PF3D7_0105300 – Cyclase-associated protein, Plasmodium falciparum

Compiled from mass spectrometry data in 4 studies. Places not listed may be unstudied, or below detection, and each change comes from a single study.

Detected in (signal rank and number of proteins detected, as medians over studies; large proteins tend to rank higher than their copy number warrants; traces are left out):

• stage V gametocytes	#1200 of 2300 (1 study)
• cultured cells	#2100 of 3900 (2 studies, 1700 to 2500)
• asexual blood stage (Plasmodium falciparum with Homo sapiens)	#3600 of 5900 (1 study)